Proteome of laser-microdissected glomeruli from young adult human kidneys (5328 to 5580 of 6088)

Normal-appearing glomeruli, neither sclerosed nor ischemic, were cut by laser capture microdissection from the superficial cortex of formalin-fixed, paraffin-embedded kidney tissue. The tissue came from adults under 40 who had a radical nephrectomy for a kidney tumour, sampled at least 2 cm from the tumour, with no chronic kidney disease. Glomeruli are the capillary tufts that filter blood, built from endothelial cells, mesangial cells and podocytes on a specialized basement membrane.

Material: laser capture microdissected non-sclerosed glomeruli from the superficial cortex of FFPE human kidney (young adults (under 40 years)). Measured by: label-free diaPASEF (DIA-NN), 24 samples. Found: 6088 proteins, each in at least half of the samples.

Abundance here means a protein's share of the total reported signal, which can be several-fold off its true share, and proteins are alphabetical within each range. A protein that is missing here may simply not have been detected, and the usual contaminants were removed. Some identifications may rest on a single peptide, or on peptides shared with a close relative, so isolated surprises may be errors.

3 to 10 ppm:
ATP-binding cassette sub-family C member 6 (ABCC6); Tyrosine-protein kinase ABL1 (ABL1); 2-amino-3-carboxymuconate-6-semialdehyde decarboxylase (ACMSD); Acyl-coenzyme A thioesterase 8 (ACOT8); Hydroxyacid-oxoacid transhydrogenase, mitochondrial (ADHFE1); ADP-dependent glucokinase (ADPGK); AFG1-like ATPase (AFG1L); N(4)-(beta-N-acetylglucosaminyl)-L-asparaginase (AGA); GDP-Man:Man(3)GlcNAc(2)-PP-Dol alpha-1,2-mannosyltransferase (ALG11); Alpha-ketoglutarate-dependent dioxygenase alkB homolog 7, mitochondrial (ALKBH7); Alsin (ALS2); Amphoterin-induced protein 2 (AMIGO2); Ankyrin repeat domain-containing protein 17 (ANKRD17); Rho guanine nucleotide exchange factor 5 (ARHGEF5); Protein ARMCX6 (ARMCX6); Aryl hydrocarbon receptor nuclear translocator (ARNT); Arsenite methyltransferase (AS3MT); Probable phospholipid-transporting ATPase IIB (ATP9B); B-cell lymphoma/leukemia 10 (BCL10); Biorientation of chromosomes in cell division protein 1 (BOD1); Butyrophilin subfamily 2 member A1 (BTN2A1); Butyrophilin subfamily 3 member A1 (BTN3A1); UPF0461 protein C5orf24 (C5orf24).
Calcitonin gene-related peptide type 1 receptor (CALCRL); Calmodulin-regulated spectrin-associated protein 3 (CAMSAP3); Calpain-7 (CAPN7); Coiled-coil domain-containing protein 127 (CCDC127); Girdin (CCDC88A); Coiled-coil domain-containing protein 9B (CCDC9B); Scavenger receptor cysteine-rich type 1 protein M130 (CD163); CD63 antigen (CD63); Cell adhesion molecule CEACAM6 (CEACAM6); Cell adhesion molecule CEACAM8 (CEACAM8); CUGBP Elav-like family member 1 (CELF1); Centrosomal protein 43 (CEP43); Chromodomain-helicase-DNA-binding protein 2 (CHD2); Cysteine and histidine-rich domain-containing protein 1 (CHORDC1); Carbohydrate sulfotransferase 14 (CHST14); Connector enhancer of kinase suppressor of ras 3 (CNKSR3); CCR4-NOT transcription complex subunit 11 (CNOT11); NADPH-dependent 3-demethoxyubiquinone 3-hydroxylase, mitochondrial (COQ7); Carbamoyl-phosphate synthase [ammonia], mitochondrial (CPS1); Crooked neck-like protein 1 (CRNKL1); Cystatin-M (CST6); Cleavage stimulation factor subunit 1 (CSTF1); Cardiotrophin-1 (CTF1).
Cystathionine gamma-lyase (CTH); Alpha-catulin (CTNNAL1); Cullin-7 (CUL7); Cytochrome P450 4X1 (CYP4X1); Death domain-associated protein 6 (DAXX); Deoxycytidine kinase (DCK); dCTP pyrophosphatase 1 (DCTPP1); DEP domain-containing mTOR-interacting protein (DEPTOR); Deoxyguanosine kinase, mitochondrial (DGUOK); Dimethyladenosine transferase (DIMT1); Dynein axonemal assembly factor 10 (DNAAF10); DnaJ homolog subfamily A member 4 (DNAJA4); DnaJ homolog subfamily C member 17 (DNAJC17); DnaJ homolog subfamily C member 2 (DNAJC2); Protein DPCD (DPCD); Dysbindin (DTNBP1); E3 ubiquitin-protein ligase DTX3L (DTX3L); 3-beta-hydroxysteroid-Delta(8),Delta(7)-isomerase (EBP); Eukaryotic translation initiation factor 4E-binding protein 2 (EIF4EBP2); Cytosolic endo-beta-N-acetylglucosaminidase (ENGASE); Beta-enolase (ENO3); Glycerophosphocholine cholinephosphodiesterase ENPP6 (ENPP6); Endoplasmic reticulum-Golgi intermediate compartment protein 2 (ERGIC2).
Coagulation factor V (F5); Protein FAM167B (FAM167B); Protein FAM50A (FAM50A); F-box/LRR-repeat protein 20 (FBXL20); F-box only protein 21 (FBXO21); F-box only protein 38 (FBXO38); Ferry endosomal RAB5 effector complex subunit 3 (FERRY3); Tyrosine-protein kinase Fes/Fps (FES); Peptidyl-prolyl cis-trans isomerase FKBP10 (FKBP10); Formin-like protein 1 (FMNL1); Formin-binding protein 4 (FNBP4); Large ribosomal subunit protein mL64 (GADD45GIP1); N-acetylgalactosamine-6-sulfatase (GALNS); GRIP and coiled-coil domain-containing protein 1 (GCC1); GRIP and coiled-coil domain-containing protein 2 (GCC2); Intron Large complex component GCFC2 (GCFC2); Ganglioside-induced differentiation-associated protein 1 (GDAP1); Glycerate kinase (GLYCTK); Glucocorticoid modulatory element-binding protein 2 (GMEB2); GEM-interacting protein (GMIP); Golgi SNAP receptor complex member 2 (GOSR2); G protein-coupled receptor kinase 5 (GRK5); Gasdermin-E (GSDME).
Glucoside xylosyltransferase 1 (GXYLT1); 2-hydroxyacyl-CoA lyase 1 (HACL1); Protein HEG homolog 1 (HEG1); Hepatocyte growth factor activator serine protease (HGFAC); Hypoxia-inducible factor 1-alpha inhibitor (HIF1AN); Protein Hook homolog 1 (HOOK1); Heparan sulfate glucosamine 3-O-sulfotransferase 3B1 (HS3ST3B1); SOSS complex subunit C (INIP); Inositol polyphosphate-4-phosphatase type I A (INPP4A); Integrator complex subunit 1 (INTS1); Inositol-tetrakisphosphate 1-kinase (ITPK1); Inositol 1,4,5-trisphosphate-gated calcium channel ITPR2 (ITPR2); Lysine-specific demethylase 2A (KDM2A); Kinesin-like protein KIF21A (KIF21A); KIF-binding protein (KIFBP); Krueppel-like factor 13 (KLF13); KxDL motif-containing protein 1 (KXD1); Neural cell adhesion molecule L1 (L1CAM); Ribosomal biogenesis protein LAS1L (LAS1L); RNA polymerase-associated protein LEO1 (LEO1); Leptin receptor gene-related protein (LEPROT); Leukocyte immunoglobulin-like receptor subfamily A member 1 (LILRA1); Lysosomal acid lipase/cholesteryl ester hydrolase (LIPA).
E3 ubiquitin-protein transferase MAEA (MAEA); Mannosyl-oligosaccharide 1,2-alpha-mannosidase IB (MAN1A2); Endoplasmic reticulum mannosyl-oligosaccharide 1,2-alpha-mannosidase (MAN1B1); Mitogen-activated protein kinase kinase kinase 2 (MAP3K2); Mitogen-activated protein kinase kinase kinase kinase 5 (MAP4K5); Microtubule-associated serine/threonine-protein kinase 4 (MAST4); Muscleblind-like protein 2 (MBNL2); Mitochondrial calcium uniporter regulator 1 (MCUR1); Mediator of RNA polymerase II transcription subunit 20 (MED20); Mediator of RNA polymerase II transcription subunit 23 (MED23); eEF1A lysine and N-terminal methyltransferase (METTL13); MICAL-like protein 2 (MICALL2); MICOS complex subunit MIC13 (MICOS13); Calcium uptake protein 1, mitochondrial (MICU1); Mitotic interactor and substrate of PLK1 (MISP); Large ribosomal subunit protein uL14m (MRPL14); Large ribosomal subunit protein uL29m (MRPL47); Small ribosomal subunit protein uS12m (MRPS12); Small ribosomal subunit protein uS17m (MRPS17); Small ribosomal subunit protein mS25 (MRPS25); Translation initiation factor IF-2, mitochondrial (MTIF2); Mucin-1 (MUC1); N-acylethanolamine-hydrolyzing acid amidase (NAAA).
Acyl carrier protein, mitochondrial (NDUFAB1); Protein arginine methyltransferase NDUFAF7, mitochondrial (NDUFAF7); Non-homologous end-joining factor 1 (NHEJ1); MKI67 FHA domain-interacting nucleolar phosphoprotein (NIFK); Ninein-like protein (NINL); N-myc-interactor (NMI); Nucleolar protein 9 (NOP9); Nitric oxide synthase-interacting protein (NOSIP); 5-cytosine rRNA methyltransferase NSUN4 (NSUN4); Nucleoside diphosphate-linked moiety X motif 6 (NUDT6); Nucleoporin p58/p45 (NUP58); RNA polymerase II-associated factor 1 homolog (PAF1); Protein mono-ADP-ribosyltransferase PARP14 (PARP14); Protein polybromo-1 (PBRM1); All trans-polyprenyl-diphosphate synthase PDSS2 (PDSS2); Phosphorylated adapter RNA export protein (PHAX); PRKCA-binding protein (PICK1); Phosphatidylinositol 4-phosphate 5-kinase type-1 alpha (PIP5K1A); Polycystin-2 (PKD2); Placenta-specific protein 9 (PLAC9); Phospholipase D2 (PLD2); Plexin-A2 (PLXNA2); DNA polymerase iota (POLI).
DNA-directed RNA polymerase II subunit RPB3 (POLR2C); Nuclear envelope pore membrane protein POM 121C (POM121C); Phosphopantothenoylcysteine decarboxylase (PPCDC); Pancreatic progenitor cell differentiation and proliferation factor (PPDPF); Apoptosis-stimulating of p53 protein 1 (PPP1R13B); RelA-associated inhibitor (PPP1R13L); Proline-rich protein PRCC (PRCC); Phosphatidylinositol 3,4,5-trisphosphate-dependent Rac exchanger 1 protein (PREX1); Protein kinase C epsilon type (PRKCE); Protein kinase C eta type (PRKCH); Vitamin K-dependent protein C (PROC); Proteasome assembly chaperone 2 (PSMG2); Receptor-type tyrosine-protein phosphatase kappa (PTPRK); Receptor-type tyrosine-protein phosphatase S (PTPRS); Periodic tryptophan protein 1 homolog (PWP1); Sulfhydryl oxidase 2 (QSOX2); Ras-related protein Rab-6D (RAB6D); Ras-like protein family member 11A (RASL11A); Ras-like protein family member 12 (RASL12); RNA-binding protein 33 (RBM33); E3 ubiquitin-protein ligase RBX1 (RBX1); RCC1-like G exchanging factor-like protein (RCC1L); Transcription factor RelB (RELB).
DNA-binding protein RFX5 (RFX5); Ribosomal oxygenase 2 (RIOX2); Ribonuclease 7 (RNASE7); 2-5A-dependent ribonuclease (RNASEL); Ribonuclease P protein subunit p30 (RPP30); Small ribosomal subunit protein uS19 (RPS15); NAD(P)H oxidoreductase RTN4IP1, mitochondrial (RTN4IP1); Protein Smaug homolog 2 (SAMD4B); Scavenger receptor class F member 1 (SCARF1); Secernin-3 (SCRN3); SH2 domain-containing adapter protein B (SHB); Sex hormone-binding globulin (SHBG); Solute carrier family 12 member 9 (SLC12A9); Solute carrier family 22 member 11 (SLC22A11); Organic cation/carnitine transporter 2 (SLC22A5); Sodium/nucleoside cotransporter 1 (SLC28A1); Solute carrier family 35 member F6 (SLC35F6); Zinc transporter SLC39A7 (SLC39A7); Kanadaptin (SLC4A1AP); Sodium- and chloride-dependent GABA transporter 2 (SLC6A13); Telomerase-binding protein EST1A (SMG6); Cyclic GMP-AMP phosphodiesterase SMPDL3A (SMPDL3A); Transcription factor Sp2 (SP2).
Transcription factor Sp3 (SP3); Sperm-associated antigen 7 (SPAG7); SPARC-like protein 1 (SPARCL1); Kunitz-type protease inhibitor 1 (SPINT1); Osteopontin (SPP1); Signal peptide peptidase-like 2A (SPPL2A); Sprouty-related, EVH1 domain-containing protein 1 (SPRED1); Protein sprouty homolog 4 (SPRY4); Sequestosome-1 (SQSTM1); Signal recognition particle 19 kDa protein (SRP19); Surfeit locus protein 6 (SURF6); Transcription initiation factor TFIID subunit 5 (TAF5); Phosphatidate cytidylyltransferase, mitochondrial (TAMM41); Tax1-binding protein 1 (TAX1BP1); TBC domain-containing protein kinase-like protein (TBCK); Thrombospondin-4 (THBS4); Rho guanine nucleotide exchange factor TIAM1 (TIAM1); Transmembrane protein 120A (TMEM120A); Transmembrane protein 41B (TMEM41B); TATA element modulatory factor (TMF1); Thiol S-methyltransferase TMT1B (TMT1B); Mitochondrial import receptor subunit TOM5 homolog (TOMM5); EKC/KEOPS complex subunit TPRKB (TPRKB).
TNF receptor-associated factor 2 (TRAF2); Tetratricopeptide repeat protein 4 (TTC4); Tumor suppressor candidate 2 (TUSC2); Ubiquitin-conjugating enzyme E2 J1 (UBE2J1); E3 ubiquitin-protein ligase UBR1 (UBR1); Regulator of nonsense transcripts 3B (UPF3B); Ubiquinol-cytochrome c reductase complex assembly factor 1 (UQCC1); Unconventional prefoldin RPB5 interactor 1 (URI1); Ubiquitin carboxyl-terminal hydrolase 16 (USP16); Synaptic vesicle membrane protein VAT-1 homolog-like (VAT1L); WD repeat, SAM and U-box domain-containing protein 1 (WDSUB1); Protein WWC3 (WWC3); Protein YIPF5 (YIPF5); YTH domain-containing family protein 1 (YTHDF1); Zinc finger CCCH domain-containing protein 18 (ZC3H18); Zinc finger CCCH domain-containing protein 7A (ZC3H7A); AN1-type zinc finger protein 6 (ZFAND6); MYND-type zinc finger-containing chromatin reader ZMYND8 (ZMYND8); Zinc finger protein 24 (ZNF24); Zinc finger protein 362 (ZNF362); Zinc finger protein 503 (ZNF503); Zinc finger protein 787 (ZNF787); Centromere/kinetochore protein zw10 homolog (ZW10).